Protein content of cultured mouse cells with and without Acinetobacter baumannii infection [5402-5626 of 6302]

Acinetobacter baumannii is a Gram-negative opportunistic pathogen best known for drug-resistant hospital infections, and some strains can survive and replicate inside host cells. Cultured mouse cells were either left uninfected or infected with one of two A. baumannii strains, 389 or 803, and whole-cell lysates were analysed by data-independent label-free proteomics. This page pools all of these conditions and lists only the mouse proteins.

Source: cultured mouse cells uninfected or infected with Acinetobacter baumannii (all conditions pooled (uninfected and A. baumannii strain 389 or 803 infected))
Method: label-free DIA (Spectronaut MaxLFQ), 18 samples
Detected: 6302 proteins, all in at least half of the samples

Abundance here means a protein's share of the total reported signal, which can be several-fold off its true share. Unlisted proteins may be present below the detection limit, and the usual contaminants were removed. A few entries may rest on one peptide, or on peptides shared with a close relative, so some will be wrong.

Mediator of RNA polymerase II transcription subunit 22 (Med22): 6.2 ppm
Kinesin-like protein KIF20B (Kif20b): 6.2 ppm
Exostosin-like 2 (Extl2): 6.2 ppm
Peptide chain release factor 1-like, mitochondrial (Mtrf1l): 6.2 ppm
C-X-C motif chemokine 16 (Cxcl16): 6.2 ppm
Retinitis pigmentosa 9 protein homolog (rp9): 6.2 ppm, seen in 16 of 18
Protein TMED8 (Tmed8): 6.2 ppm
Synaptojanin-2 (Synj2): 6.1 ppm
Hydroxysteroid dehydrogenase-like protein 2 (Hsdl2): 6.1 ppm
RAB6-interacting golgin (Gorab): 6.1 ppm
MOB kinase activator 3A (Mob3a): 6.1 ppm
Galactose-1-phosphate uridylyltransferase (Galt): 6.1 ppm
Insulin-like growth factor 1 (Igf1): 6.1 ppm
Exportin-6 (Xpo6): 6.1 ppm
UPF0690 protein C1orf52 homolog (2410004B18Rik): 6.1 ppm
Guanylate-binding protein 7 (Gbp7): 6.1 ppm
SR-related and CTD-associated factor 4 (Scaf4): 6.1 ppm
TatD DNase domain containing 2 (Tatdn2): 6.1 ppm
RB1-inducible coiled-coil protein 1 (Rb1cc1): 6.1 ppm
MAP/microtubule affinity-regulating kinase 3 (Mark3): 6.1 ppm
Transcriptional adaptor 2B (Tada2b): 6.1 ppm
Coilin (Coil): 6.1 ppm
Dipeptidyl peptidase 8 (Dpp8): 6.1 ppm
BRCA1-associated protein (Brap): 6 ppm
Mitochondrial pyruvate carrier 1 (Mpc1): 6 ppm, seen in 16 of 18
F-box/LRR-repeat protein 8 (Fbxl8): 6 ppm
Integrator complex subunit 15 (Ints15): 6 ppm
E3 ubiquitin-protein ligase RNF135 (Rnf135): 6 ppm
Mitochondrial ribonuclease P catalytic subunit (Prorp): 6 ppm
Ras-related protein Rab-43 (Rab43): 6 ppm
GATOR2 complex protein MIOS (Mios): 6 ppm
Protein FAM83H (Fam83h): 6 ppm
Serine/threonine-protein kinase 25 (Stk25): 6 ppm
Transcription factor Sp3 (Sp3): 6 ppm
Roquin-1 (Rc3h1): 6 ppm
Anaphase-promoting complex subunit CDC26 (Cdc26): 6 ppm
Zinc finger protein 330 (Znf330): 6 ppm
Diphthine--ammonia ligase (Dph6): 6 ppm
DNA topoisomerase 3-beta-1 (Top3b): 6 ppm
Glycerol-3-phosphate acyltransferase 4 (Gpat4): 6 ppm
Ectonucleoside triphosphate diphosphohydrolase 7 (Entpd7): 6 ppm
Methionine--tRNA ligase, mitochondrial (Mars2): 6 ppm
3'-5' RNA helicase YTHDC2 (Ythdc2): 6 ppm
Chromodomain-helicase-DNA-binding protein 7 (Chd7): 6 ppm
Ubiquitin carboxyl-terminal hydrolase MINDY-2 (Mindy2): 5.9 ppm
General transcription factor IIH subunit 2 (Gtf2h2): 5.9 ppm
Sodium/hydrogen exchanger 1 (Slc9a1): 5.9 ppm
Ribonuclease P protein subunit p14 (Rpp14): 5.9 ppm
E3 ubiquitin-protein ligase RNF216 (Rnf216): 5.9 ppm
Cytochrome c oxidase assembly factor 7 (Coa7): 5.9 ppm
Ribosomal protein S6 kinase beta-2 (Rps6kb2): 5.9 ppm
KH homology domain-containing protein 4 (Khdc4): 5.9 ppm
Tumor necrosis factor ligand superfamily member 9 (Tnfsf9): 5.9 ppm
Tetratricopeptide repeat protein 4 (Ttc4): 5.9 ppm
Peroxisomal membrane protein PEX13 (Pex13): 5.9 ppm
ELMO domain-containing protein 2 (Elmod2): 5.9 ppm
Lysine-specific demethylase 4B (Kdm4b): 5.9 ppm
Chondroitin sulfate N-acetylgalactosaminyltransferase 2 (Csgalnact2): 5.9 ppm
Sphingomyelin phosphodiesterase (Smpd1): 5.9 ppm
Serine/threonine-protein kinase Nek3 (Nek3): 5.9 ppm
Origin recognition complex subunit 4 (Orc4): 5.9 ppm
Small ribosomal subunit protein uS12m (Mrps12): 5.9 ppm
Suppressor of IKBKE 1 (Sike1): 5.9 ppm
Interferon induced protein with tetratricpeptide repeats 1B like 1 (Ifit1bl1): 5.9 ppm, seen in 14 of 18
Phosphatidylinositol 4-kinase type 2-beta (Pi4k2b): 5.9 ppm
Guanylate-binding protein 6 (Gbp6): 5.9 ppm, seen in 17 of 18
Mediator of RNA polymerase II transcription subunit 10 (Med10): 5.9 ppm
Inhibitor of growth protein 3 (Ing3): 5.9 ppm
F-box only protein 30 (Fbxo30): 5.9 ppm
Protein phosphatase PTC7 homolog (Pptc7): 5.8 ppm
Ral guanine nucleotide dissociation stimulator-like 2 (Rgl2): 5.8 ppm
Chromodomain Y-like protein 2 (Cdyl2): 5.8 ppm
Trafficking protein particle complex subunit 13 (Trappc13): 5.8 ppm
Traf2 and NCK-interacting protein kinase (Tnik): 5.8 ppm
Cytochrome P450 4V2 (Cyp4v2): 5.8 ppm
Ethanolaminephosphotransferase 1 (Selenoi): 5.8 ppm, seen in 17 of 18
3-oxoacyl-[acyl-carrier-protein] synthase, mitochondrial (Oxsm): 5.8 ppm
Ectonucleoside triphosphate diphosphohydrolase 6 (Entpd6): 5.8 ppm
CDKN1A interacting zinc finger protein 1 (Ciz1): 5.8 ppm
SLAM family member 5 (Cd84): 5.8 ppm
Mediator of RNA polymerase II transcription subunit 4 (Med4): 5.8 ppm
Forkhead box protein K2 (Foxk2): 5.8 ppm
Predicted gene, 27029 (Gm27029): 5.8 ppm
Nuclear receptor coactivator 6 (Ncoa6): 5.8 ppm
Transcobalamin-2 (Tcn2): 5.8 ppm
Microsomal triglyceride transfer protein large subunit (Mttp): 5.7 ppm
dCTP pyrophosphatase 1 (Dctpp1): 5.7 ppm
Methenyltetrahydrofolate synthase domain-containing protein (Mthfsd): 5.7 ppm
Adenosine deaminase, tRNA-specific 3 (Adat3): 5.7 ppm
5-cytosine rRNA methyltransferase NSUN4 (Nsun4): 5.7 ppm
Ubiquinone biosynthesis protein COQ4 homolog, mitochondrial (Coq4): 5.7 ppm
Inositol 1,4,5-trisphosphate receptor-interacting protein (Itprip): 5.7 ppm
Outer kinetochore KNL1 complex subunit ZWINT (Zwint): 5.7 ppm
Neutral amino acid transporter 9 (Slc38a9): 5.7 ppm
Phosducin-like protein (Pdcl): 5.7 ppm
Sacsin (Sacs): 5.7 ppm
Transforming growth factor-beta receptor-associated protein 1 (Tgfbrap1): 5.7 ppm
Mediator of RNA polymerase II transcription subunit 27 (Med27): 5.7 ppm
UPF0688 protein C1orf174 homolog (A430005L14Rik): 5.7 ppm
Glucose-6-phosphatase 3 (G6pc3): 5.7 ppm
Protein lin-9 homolog (Lin9): 5.7 ppm
Methyl-CpG-binding domain protein 1 (Mbd1): 5.7 ppm
Dermatan-sulfate epimerase (Dse): 5.7 ppm
Polypeptide N-acetylgalactosaminyltransferase 1 (Galnt1): 5.7 ppm
Selenoprotein S (Selenos): 5.7 ppm
Intraflagellar transport protein 140 homolog (Ift140): 5.7 ppm
Histone H2B type 2-B (H2bc18): 5.7 ppm
C-type lectin domain family 4, member a1 (Clec4a1): 5.6 ppm
DNA-directed RNA polymerase I subunit RPA12 (Polr1h): 5.6 ppm
AP-4 complex subunit sigma-1 (Ap4s1): 5.6 ppm
m7GpppN-mRNA hydrolase (Dcp2): 5.6 ppm
Periphilin-1 (Pphln1): 5.6 ppm
DNA replication factor Cdt1 (Cdt1): 5.6 ppm
Serine/threonine-protein kinase PAK 4 (Pak4): 5.6 ppm
Alsin (Als2): 5.6 ppm
Transmembrane protein 41B (Tmem41b): 5.6 ppm
Chromatin-remodeling ATPase INO80 (Ino80): 5.6 ppm
Carnitine O-acetyltransferase (Crat): 5.6 ppm
Ubinuclein-2 (Ubn2): 5.6 ppm
WD repeat-containing protein 76 (Wdr76): 5.6 ppm
CDKN2AIP N-terminal-like protein (Cdkn2aipnl): 5.6 ppm
Trafficking protein particle complex subunit 10 (Trappc10): 5.6 ppm
Interferon-induced protein with tetratricopeptide repeats 3 (Ifit3): 5.6 ppm
E3 SUMO-protein ligase PIAS4 (Pias4): 5.6 ppm
phosphatidylinositol-3,4-bisphosphate 4-phosphatase (Inpp4a): 5.6 ppm
Selenoprotein N (Selenon): 5.5 ppm
tRNA dimethylallyltransferase (Trit1): 5.5 ppm
E3 ubiquitin ligase Rnf157 (Rnf157): 5.5 ppm, seen in 17 of 18
Serine/threonine-protein kinase 11-interacting protein (Stk11ip): 5.5 ppm
Atypical kinase COQ8B, mitochondrial (Coq8b): 5.5 ppm
Toll-like receptor 4 (Tlr4): 5.5 ppm, seen in 16 of 18
U7 snRNA-associated Sm-like protein LSm10 (Lsm10): 5.5 ppm
Transcriptional adapter 3 (Tada3): 5.5 ppm
Mothers against decapentaplegic homolog 1 (Smad1): 5.5 ppm
Methionine-R-sulfoxide reductase B2, mitochondrial (Msrb2): 5.5 ppm
Protein GPR107 (Gpr107): 5.5 ppm
G patch domain-containing protein 1 (Gpatch1): 5.5 ppm
Dimethyladenosine transferase 2, mitochondrial (Tfb2m): 5.5 ppm
Hexosyltransferase (Chpf2): 5.5 ppm
Mitochondrial coenzyme A diphosphatase NUDT8 (Nudt8): 5.5 ppm
Trinucleotide repeat-containing gene 6B protein (Tnrc6b): 5.5 ppm
Methylated-DNA--protein-cysteine methyltransferase (Mgmt): 5.5 ppm
DENN domain-containing protein 1A (Dennd1a): 5.5 ppm
Intracellular hyaluronan-binding protein 4 (Habp4): 5.5 ppm
Splicing factor, arginine/serine-rich 19 (Scaf1): 5.5 ppm
tRNA:m(4)X modification enzyme TRM13 homolog (Trmt13): 5.5 ppm
Pseudouridylate synthase TRUB1 (Trub1): 5.5 ppm
2-hydroxyacyl-CoA lyase 1 (Hacl1): 5.5 ppm
Procollagen-lysine,2-oxoglutarate 5-dioxygenase 2 (Plod2): 5.5 ppm
Serine/threonine-protein kinase TAO2 (Taok2): 5.4 ppm
Kelch-like protein 42 (Klhl42): 5.4 ppm
Biogenesis of lysosome-related organelles complex 1 subunit 5 (Bloc1s5): 5.4 ppm
Semaphorin-4C (Sema4c): 5.4 ppm
Nuclear factor related to kappa-B-binding protein (Nfrkb): 5.4 ppm
Tectonin beta-propeller repeat-containing protein 1 (Tecpr1): 5.4 ppm
ATP synthase mitochondrial F1 complex assembly factor 1 (Atpaf1): 5.4 ppm
ATP-dependent DNA helicase Q1 (Recql): 5.4 ppm
Ribonuclease P protein subunit p29 (Pop4): 5.4 ppm
NTF2-related export protein 2 (Nxt2): 5.4 ppm
NACHT, LRR and PYD domains-containing protein 1b allele 2 (Nlrp1b): 5.4 ppm
N-acetyllactosaminide beta-1,3-N-acetylglucosaminyltransferase 2 (B3GNT2): 5.4 ppm
Uncharacterized protein KIAA0513 (Kiaa0513): 5.4 ppm
Amyloid protein-binding protein 2 (Appbp2): 5.4 ppm
PML-RARA-regulated adapter molecule 1 (Pram1): 5.4 ppm
Serine/threonine-protein phosphatase 6 regulatory ankyrin repeat subunit A (Ankrd28): 5.3 ppm
ADP-ribosylation factor-like protein 4C (Arl4c): 5.3 ppm
Cerebral cavernous malformations protein 2 homolog (Ccm2): 5.3 ppm
Eukaryotic translation initiation factor 2D (Eif2d): 5.3 ppm
Cdc42 effector protein 2 (Cdc42ep2): 5.3 ppm, seen in 13 of 18
Neuralized-like protein 2 (Neurl2): 5.3 ppm
Diphosphoinositol polyphosphate phosphohydrolase 2 (Nudt4): 5.3 ppm
Collagen alpha-5(VI) chain (Col6a5): 5.3 ppm
CCR4-NOT transcription complex subunit 8 (Cnot8): 5.3 ppm
G protein pathway suppressor 2 (Gps2): 5.3 ppm
Uroporphyrinogen-III synthase (Uros): 5.3 ppm
Carnitine O-palmitoyltransferase 1, liver isoform (Cpt1a): 5.3 ppm
Hydrocephalus-inducing protein (Hydin): 5.3 ppm
Baculoviral IAP repeat-containing protein 1b (Naip2): 5.3 ppm
E3 ubiquitin-protein ligase ZNRF2 (Znrf2): 5.3 ppm
Prostacyclin receptor (Ptgir): 5.3 ppm
Cytoskeleton-associated protein 2 (Ckap2): 5.3 ppm
Krueppel-like factor 13 (Klf13): 5.3 ppm, seen in 17 of 18
Ifit2 protein (Ifit2): 5.3 ppm, seen in 17 of 18
DEP domain-containing protein 7 (Depdc7): 5.3 ppm
Pantothenate kinase 1 (Pank1): 5.2 ppm
Taperin (Tprn): 5.2 ppm
Protein C-mannosyl-transferase DPY19L1 (Dpy19l1): 5.2 ppm
Rho-related GTP-binding protein RhoB (Rhob): 5.2 ppm
Protein FAM118B (Fam118b): 5.2 ppm
Serine/threonine-protein kinase pim-1 (Pim1): 5.2 ppm, seen in 16 of 18
FYVE and coiled-coil domain-containing protein 1 (Fyco1): 5.2 ppm
Testis-specific Y-encoded-like protein 1 (Tspyl1): 5.2 ppm
DNA oxidative demethylase ALKBH2 (Alkbh2): 5.2 ppm, seen in 16 of 18
DNA topoisomerase 2-binding protein 1 (Topbp1): 5.2 ppm
E3 ubiquitin-protein ligase RING1 (Ring1): 5.2 ppm
Tripartite motif-containing protein 16 (Trim16): 5.2 ppm
Unconventional prefoldin RPB5 interactor (Uri1): 5.2 ppm
TSC complex subunit 2 (Tsc2): 5.2 ppm
Cationic amino acid transporter 2 (Slc7a2): 5.2 ppm, seen in 17 of 18
AMMECR1-like protein (Ammecr1l): 5.2 ppm
Rho-related GTP-binding protein RhoF (Rhof): 5.2 ppm
Inhibitor of growth protein 5 (Ing5): 5.2 ppm
Mediator of RNA polymerase II transcription subunit 18 (Med18): 5.2 ppm
Fidgetin-like protein 1 (Fignl1): 5.2 ppm
Oxysterol-binding protein-related protein 3 (Osbpl3): 5.2 ppm
TBC1 domain family member 2A (Tbc1d2): 5.2 ppm
U6 snRNA phosphodiesterase 1 (Usb1): 5.2 ppm
Sprouty-related, EVH1 domain-containing protein 1 (Spred1): 5.2 ppm
Ankyrin repeat and MYND domain-containing protein 2 (Ankmy2): 5.2 ppm
Cryptochrome-1 (Cry1): 5.2 ppm
Palmitoyltransferase ZDHHC6 (Zdhhc6): 5.2 ppm
Maternal embryonic leucine zipper kinase (Melk): 5.2 ppm
IQ motif and SEC7 domain-containing protein 2 (Iqsec2): 5.2 ppm
E74-like factor 2 (Elf2): 5.2 ppm
Transmembrane protein 177 (Tmem177): 5.2 ppm
RIKEN cDNA 2310022A10 gene (2310022A10Rik): 5.1 ppm
Telomerase Cajal body protein 1 (Wrap53): 5.1 ppm
Centrosomal protein of 85 kDa (Cep85): 5.1 ppm
DNA-directed RNA polymerase II subunit RPB11 (Polr2j): 5.1 ppm
Protein DOP1B (Dop1b): 5.1 ppm
Protein NEDD1 (Nedd1): 5.1 ppm
Origin recognition complex subunit 6 (Orc6): 5.1 ppm
Immunity-related GTPase family M protein 2 (Irgm2): 5.1 ppm
DET1- and DDB1-associated protein 1 (Dda1): 5.1 ppm
Hydroxyacylglutathione hydrolase-like protein (Haghl): 5.1 ppm